RPL13 Large ribosomal subunit protein eL13, Homo sapiens (entries 1 to 274 of 1371)

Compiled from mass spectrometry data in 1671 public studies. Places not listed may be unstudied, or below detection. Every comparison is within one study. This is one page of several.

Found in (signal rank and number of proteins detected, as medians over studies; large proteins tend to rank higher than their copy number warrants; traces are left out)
rectal cancer: no. 23 of 4000 (1 study)
HEK293A cells: no. 26 of 4400 (1 study)
melanoma tumor: no. 21 of 2700 (1 study)
Flp-In T-REx 293 cells: no. 39 of 8300 (1 study)
SK-MEL-147 cells: no. 39 of 8000 (1 study)
Purkinje cells: no. 30 of 3400 (1 study)
Flp-In 293 cells: no. 48 of 7700 (1 study)
medulloblastoma tumor: no. 60 of 8300 (1 study)
HEK293 Flp-In cells: no. 62 of 8400 (1 study)
IMR-90 cells: no. 59 of 7500 (1 study)
DAOY cells: no. 58 of 5900 (2 studies, 41 to 76)
SK-MEL-2 cells: no. 64 of 6600 (1 study)
exocrine pancreas: no. 63 of 5800 (2 studies, 56 to 70)
NCI-H660 cells: no. 81 of 9500 (1 study)
endothelial colony forming cells: no. 82 of 8300 (1 study)
RCC4 cells: no. 72 of 6300 (1 study)
OCI cells: no. 49 of 2900 (1 study)
SCC61 cells: no. 53 of 3300 (1 study)
iPSC-derived cardiomyocyte differentiation culture: no. 63 of 4400 (1 study)
BLM cells: no. 85 of 7700 (1 study)
SK-N-BE(2)-C cells: no. 68 of 4700 (1 study)
KCNR cells: no. 93 of 8700 (1 study)
SCC-25 cells: no. 57 of 3300 (1 study)
MFM223 and MDA-MB-231 cells: no. 85 of 6900 (1 study)
ES-2 cells: no. 71 of 4800 (1 study)
A2780 cells: no. 81 of 6100 (4 studies, 57 to 620)
liver sinusoidal endothelial cells: no. 86 of 6800 (1 study)
NCI-H23 cells: no. 77 of 5400 (2 studies, 57 to 97)
imBMEP-A cells: no. 63 of 3500 (1 study)
spleen: no. 62 of 3200 (1 study)
kidney endothelial cells: no. 100 of 8500 (1 study)
hematopoietic stem cells: no. 66 of 3500 (1 study)
Merkel cell carcinoma xenograft tumor (Homo sapiens with Mus musculus): no. 120 of 11000 (1 study)
IGROV1 cells: no. 82 of 5200 (1 study)
LPS141 cells: no. 94 of 6600 (1 study)
H1299 cells: no. 100 of 7300 (3 studies, 71 to 110)
brain endothelial cells: no. 110 of 8500 (1 study)
MV4-11 cells: no. 96 of 6300 (6 studies, 51 to 220)
HT-1080 cells: no. 86 of 5000 (5 studies, 57 to 160)
oral squamous cell carcinoma: no. 82 of 4600 (1 study)
U1 cells (Homo sapiens with Human immunodeficiency virus 1): no. 98 of 6400 (1 study)
activated CD4+ T cells: no. 72 of 3400 (1 study)
SK-N-BE(2) cells: no. 100 of 6600 (2 studies, 34 to 160)
MD55A3 cells: no. 110 of 7700 (1 study)
QBI-293 cells: no. 100 of 7000 (1 study)
AC16 cells: no. 100 of 6500 (2 studies, 79 to 120)
NIH:OVCAR-3 cells: no. 87 of 4900 (1 study)
lung endothelial cells: no. 120 of 8500 (1 study)
H1975 cells: no. 69 of 3000 (1 study)
KM12C cells: no. 100 of 6800 (1 study)
HAP1 cells: no. 110 of 7000 (12 studies, middle half 52 to 300)
T-REx-293 cells: no. 110 of 7100 (2 studies, 71 to 140)
RD cells: no. 110 of 7700 (2 studies, 110 to 120)
LNCaP AI cells: no. 100 of 6700 (1 study)
hepatic stellate cells: no. 100 of 6400 (1 study)
A431 cells: no. 100 of 6200 (4 studies, 45 to 190)
hESC-derived organoids: no. 110 of 7200 (1 study)
ChiPS4 cells: no. 80 of 3900 (1 study)
olfactory neuroepithelial cells: no. 70 of 2900 (1 study)
EGI-1 cells: no. 99 of 5800 (1 study)
trophectoderm-like cells: no. 120 of 8600 (1 study)
MAST109 cells: no. 120 of 8700 (1 study)
OPM-2 cells: no. 120 of 8100 (1 study)
MelJuSo cells: no. 94 of 5000 (2 studies, 84 to 100)
H9 embryonic stem cells: no. 90 of 4600 (1 study)
tumor pericytes: no. 100 of 5600 (1 study)
blood outgrowth endothelial cells: no. 120 of 8300 (1 study)
BEAS-2B cells: no. 68 of 2500 (3 studies, 63 to 72)
PC-3 and PC-3M cells: no. 70 of 2600 (1 study)
brain organoids (Homo sapiens with Oropouche virus): no. 99 of 5200 (1 study)
H460 cells: no. 95 of 4800 (2 studies, 42 to 150)
KM12 cells: no. 100 of 5500 (2 studies, 71 to 130)
induced pluripotent stem cells: no. 120 of 7000 (20 studies, middle half 82 to 220)
pancreas: no. 82 of 3600 (6 studies, 18 to 120)
JSQ-3 cells: no. 79 of 3300 (1 study)
MUTZ-3 cells: no. 90 of 4200 (1 study)
KM12SM cells: no. 110 of 6700 (1 study)
cholangiocytes: no. 120 of 7500 (1 study)
LP-1 cells: no. 130 of 8100 (1 study)
Huh7 cells: no. 120 of 6500 (14 studies, middle half 110 to 220)
VL-17A cells: no. 110 of 6100 (1 study)
H1944 cells: no. 74 of 2700 (1 study)
cultured cancer cells: no. 130 of 8300 (1 study)
A375R cells: no. 110 of 5600 (1 study)
lung adenocarcinoma cells: no. 110 of 5600 (3 studies, 34 to 870)
gingival fibroblasts (Homo sapiens with Human alphaherpesvirus 1): no. 110 of 5200 (1 study)
NBL-S cells: no. 94 of 3900 (1 study)
neuroepithelial stem cells: no. 86 of 3200 (1 study)
LN-18 cells: no. 72 of 2300 (1 study)
DU145 cells: no. 120 of 6200 (2 studies, 110 to 130)
HMEC-1 cells: no. 88 of 3300 (1 study)
NCI-H2030 cells: no. 110 of 5600 (2 studies, 87 to 140)
BJ-5ta cells: no. 120 of 6400 (1 study)
limbal epithelial stem cells: no. 99 of 4100 (1 study)
Mast97 cells: no. 140 of 8700 (1 study)
iPSC-derived dopaminergic neurons: no. 150 of 8800 (1 study)
LS174T cells: no. 110 of 4700 (2 studies, 70 to 140)
EA.hy926 cells: no. 140 of 7900 (2 studies, 82 to 200)
neural stem cells: no. 150 of 8400 (2 studies, 62 to 230)
kidney tubules: no. 110 of 5000 (1 study)
liver endothelial cells: no. 150 of 8400 (1 study)
RKO cells: no. 120 of 5200 (9 studies, middle half 68 to 250)
OVSAHO cells: no. 120 of 5000 (1 study)
LX-2 cells: no. 140 of 7300 (2 studies, 100 to 180)
glioma stem cells: no. 140 of 7000 (3 studies, 110 to 220)
HSC-6 cells: no. 95 of 3200 (1 study)
HLE-B3 cells: no. 110 of 4600 (1 study)
SU.86.86 cells: no. 150 of 7900 (1 study)
iPSC-derived midbrain progenitor cells: no. 140 of 6700 (1 study)
KM12L4a cells: no. 130 of 5600 (1 study)
HFF-1 cells: no. 120 of 4700 (4 studies, 45 to 440)
Ewing sarcoma cells: no. 150 of 7300 (1 study)
SK-HEP-1 cells: no. 100 of 3600 (1 study)
JeKo-1 cells: no. 130 of 5500 (1 study)
adipose-derived stem cells: no. 95 of 3100 (1 study)
HT-29 cells: no. 140 of 7100 (6 studies, 86 to 480)
CaOV3 cells: no. 120 of 5000 (1 study)
A375 cells: no. 130 of 5600 (16 studies, middle half 99 to 220)
gastric cancer cell lines: no. 150 of 7500 (1 study)
Burkitt lymphoma tumor: no. 120 of 4900 (1 study)
colon goblet cells: no. 140 of 6800 (1 study)
SK-N-SH cells (Homo sapiens with Japanese encephalitis virus): no. 100 of 3200 (1 study)
telencephalic organoids: no. 140 of 5900 (1 study)
HEK293 cells: no. 130 of 5500 (51 studies, middle half 85 to 210)
intervertebral disc (Homo sapiens with Mycobacterium tuberculosis): no. 66 of 1400 (1 study)
SD-1 cells: no. 130 of 5700 (1 study)
SH-SY5Y cells: no. 150 of 7100 (15 studies, middle half 130 to 210)
induced regulatory T cells: no. 110 of 3500 (1 study)
NLF cells: no. 110 of 3600 (1 study)
HUVEC: no. 140 of 6000 (7 studies, 79 to 430)
colorectal adenoma: no. 130 of 5200 (2 studies, 100 to 160)
CD4+ T cells: no. 130 of 5200 (4 studies, 96 to 180)
cardiac endothelial cells: no. 170 of 8400 (1 study)
LS180 cells: no. 200 of 11000 (1 study)
Huh7 cells (Homo sapiens with MERS coronavirus): no. 160 of 6900 (1 study)
CHME3 cells: no. 120 of 3800 (1 study)
NCI-H1975 cells: no. 140 of 5500 (2 studies, 90 to 190)
MOLT-16 cells: no. 110 of 3400 (1 study)
HBEC3-KT cells: no. 130 of 4600 (1 study)
bronchial epithelial cells: no. 120 of 3700 (3 studies, 87 to 360)
H1792 cells: no. 100 of 2900 (1 study)
lymphoma cell lines: no. 180 of 9100 (1 study)
PSN1 cells: no. 180 of 8900 (1 study)
SQ20B cells: no. 110 of 3200 (1 study)
KURAMOCHI cells: no. 140 of 5100 (1 study)
ERα-CALUX cells: no. 130 of 4700 (1 study)
BE(2)-C cells: no. 140 of 5400 (2 studies, 120 to 170)
SK-N-BE(2) cells (Homo sapiens with Human alphaherpesvirus 3): no. 150 of 5600 (1 study)
patient-derived tumoroids: no. 160 of 6600 (1 study)
aortic endothelial cells: no. 150 of 6100 (2 studies, 110 to 200)
prostate cancer cells: no. 130 of 4500 (4 studies, 100 to 170)
OMM2.3 cells: no. 110 of 3300 (1 study)
NCI-H292 cells: no. 89 of 2000 (1 study)
143B cells: no. 130 of 4500 (1 study)
SK-N-SH cells: no. 110 of 3300 (1 study)
ovarian tumor: no. 170 of 7300 (3 studies, 160 to 480)
HepG2 cells: no. 150 of 5700 (22 studies, middle half 120 to 410)
SK-N-SH cells (Homo sapiens with West Nile virus): no. 110 of 3200 (1 study)
JHOC-5 cells: no. 170 of 6900 (2 studies, 89 to 250)
thyroid gland: no. 130 of 4000 (3 studies, 130 to 200)
SUM159PT cells: no. 150 of 5600 (6 studies, 60 to 620)
SK-MEL-28 cells: no. 170 of 7000 (2 studies, 150 to 190)
Huh7 xenograft tumor (Homo sapiens with Mus musculus): no. 140 of 4400 (1 study)
A1847 cells: no. 140 of 4400 (1 study)
SW480 cells: no. 170 of 6500 (9 studies, middle half 120 to 170)
hTERT-BJ-5ta fibroblasts: no. 100 of 2300 (1 study)
double-positive cells: no. 160 of 5800 (1 study)
A549 cells (Homo sapiens with Influenza A virus): no. 180 of 7100 (4 studies, 90 to 290)
SK-OV-3 cells: no. 120 of 3400 (6 studies, 50 to 510)
OECM-1 cells: no. 170 of 6700 (1 study)
aortic smooth muscle cells: no. 160 of 5300 (1 study)
ventricular zone: no. 110 of 2600 (1 study)
skin organoid epidermis: no. 180 of 7100 (1 study)
HFF-1 cells (Homo sapiens with Human betaherpesvirus 5): no. 160 of 5100 (1 study)
KYSE-270 cells: no. 200 of 8300 (1 study)
RMG-1 cells: no. 110 of 2500 (1 study)
PNT1A cells: no. 160 of 5300 (1 study)
DLD-1 cells: no. 140 of 3800 (9 studies, middle half 100 to 150)
enteroids: no. 170 of 6300 (1 study)
SW620 cells: no. 160 of 5000 (6 studies, 110 to 560)
HMy2.C1R cells: no. 200 of 7700 (1 study)
H441 cells: no. 190 of 7600 (3 studies, 110 to 260)
THP-1 cells (Homo sapiens with Semliki Forest virus): no. 160 of 4900 (1 study)
OVCAR-3 cells: no. 190 of 7300 (3 studies, 140 to 500)
triple-negative breast cancer cells: no. 110 of 2300 (1 study)
neurons: no. 170 of 5800 (1 study)
jejunal enteroids: no. 190 of 6700 (1 study)
CD34+ hematopoietic stem/progenitor cells: no. 190 of 7000 (1 study)
H1688 cells: no. 110 of 2200 (1 study)
H4 neuroglioma cells: no. 130 of 3500 (1 study)
HPNE cells: no. 160 of 4900 (1 study)
HEK293T cells: no. 150 of 4500 (47 studies, middle half 94 to 300)
Huh7 cells (Homo sapiens with Dengue virus): no. 98 of 1800 (1 study)
C3A cells: no. 140 of 3400 (1 study)
cardiac microtissue: no. 130 of 3300 (1 study)
T cells: no. 140 of 3700 (7 studies, 60 to 920)
exocrine pancreas parenchyma: no. 120 of 2500 (1 study)
SUP-T1 cells: no. 120 of 2700 (2 studies, 67 to 180)
SKOV3-IP1 cells: no. 190 of 6300 (1 study)
CuFi-5 cells: no. 140 of 3700 (1 study)
umbilical vein endothelial cells: no. 150 of 4100 (6 studies, 77 to 450)
iPSC-derived cardiac cells: no. 200 of 6800 (1 study)
K562 cells: no. 190 of 6000 (22 studies, middle half 140 to 460)
MCF10A cells: no. 140 of 3400 (11 studies, middle half 110 to 190)
bone marrow mesenchymal progenitor cells: no. 140 of 3500 (1 study)
embryonic stem cells: no. 200 of 7100 (6 studies, 61 to 1000)
CHP-212 cells: no. 100 of 1900 (1 study)
SW1463 cells: no. 220 of 8600 (1 study)
colon cancer cells: no. 190 of 6100 (1 study)
OE19 cells: no. 140 of 3200 (1 study)
Jurkat cells: no. 170 of 5000 (20 studies, middle half 91 to 240)
1321N1 cells: no. 250 of 11000 (1 study)
AGS cells: no. 180 of 5300 (3 studies, 91 to 190)
LGG275 astrocytoma cells: no. 180 of 5300 (1 study)
trophectoderm stem cells: no. 130 of 3000 (1 study)
ACHN cells: no. 140 of 3400 (1 study)
Ramos cells: no. 170 of 4500 (5 studies, 87 to 250)
A549-ACE2 cells (Homo sapiens with Severe acute respiratory syndrome-related coronavirus): no. 190 of 5700 (1 study)
intermediate monocytes: no. 160 of 4100 (1 study)
HCT116 cells: no. 180 of 5100 (34 studies, middle half 130 to 370)
MNT-1 cells: no. 190 of 5800 (2 studies, 130 to 250)
pancreatic islets: no. 170 of 4700 (3 studies, 87 to 410)
CD8+ CAR-T cells: no. 200 of 6400 (1 study)
U-937 cells: no. 180 of 4900 (7 studies, 81 to 630)
MM.1S cells: no. 190 of 5600 (8 studies, middle half 110 to 240)
brainstem organoids: no. 140 of 3000 (1 study)
HEK293T cells (Homo sapiens with Human immunodeficiency virus 2): no. 73 of 820 (1 study)
A549 cells: no. 200 of 6200 (31 studies, middle half 130 to 370)
cortical plate: no. 130 of 2600 (1 study)
induced hepatocytes: no. 200 of 5900 (1 study)
microglia: no. 220 of 7200 (1 study)
THP-1 cells: no. 170 of 4400 (20 studies, middle half 98 to 290)
SW48 cells: no. 150 of 3400 (1 study)
OCI-AML3 cells: no. 170 of 4300 (3 studies, 80 to 260)
H292 cells: no. 110 of 1700 (1 study)
SIG-M5 cells: no. 200 of 5800 (1 study)
A431/CCKBR cells: no. 150 of 3500 (1 study)
SEM cells: no. 240 of 8100 (1 study)
SKM-1 cells: no. 200 of 6000 (1 study)
SaOS-2 cells: no. 190 of 5400 (2 studies, 130 to 250)
SNU-387 cells: no. 210 of 6300 (2 studies, 62 to 360)
TT cells: no. 240 of 8100 (1 study)
CCRF-CEM cells: no. 160 of 3600 (1 study)
breast tumor: no. 150 of 3200 (9 studies, middle half 88 to 180)
OCI-AML2 cells: no. 190 of 5200 (2 studies, 160 to 230)
HCC827 cells: no. 180 of 4500 (2 studies, 160 to 200)
MRC-5 cells: no. 160 of 3500 (3 studies, 140 to 740)
LS1034 cells: no. 240 of 7900 (1 study)
neural progenitor cells: no. 200 of 5700 (5 studies, 160 to 920)
UT-7 cells: no. 210 of 5900 (1 study)
duodenum: no. 98 of 1300 (2 studies, 84 to 110)
MDA-MB-231 cells: no. 170 of 4100 (40 studies, middle half 110 to 320)
testicular peritubular cells: no. 140 of 2600 (2 studies, 100 to 170)
lentoid bodies: no. 250 of 8700 (1 study)
GSC456 glioblastoma stem cells: no. 230 of 7000 (1 study)
SCC13 cells: no. 180 of 4400 (1 study)
EOL-1 cells: no. 210 of 5900 (1 study)
ECRF24 cells: no. 160 of 3300 (1 study)
NCI-H838 cells: no. 150 of 3100 (1 study)
low-grade serous ovarian carcinoma cell lines: no. 200 of 5500 (1 study)
HEL92.1.7 cells: no. 210 of 5800 (1 study)
Huh7 cells (Homo sapiens with Zika virus): no. 120 of 1800 (1 study)
MOLM-13 cells: no. 190 of 4800 (4 studies, 110 to 220)
intestinal organoid monolayers (Homo sapiens with microbial community): no. 220 of 6300 (1 study)
HEK293T cells (Homo sapiens with Human immunodeficiency virus 1): no. 79 of 800 (1 study)
T-ALL cells: no. 190 of 4800 (2 studies, 85 to 300)
HEL cells: no. 210 of 5500 (1 study)
PLB-985 cells: no. 220 of 5900 (1 study)
brain microvascular endothelial cells: no. 200 of 4900 (5 studies, 110 to 270)
epithelium overlying fibroblastic foci: no. 140 of 2500 (1 study)
22Rv1 cells: no. 200 of 5100 (9 studies, middle half 97 to 240)
iPSC-derived endothelial cells: no. 230 of 6700 (1 study)
SW480 and SW620 cells: no. 170 of 3700 (1 study)
pancreatic cancer cells: no. 220 of 6300 (3 studies, 120 to 280)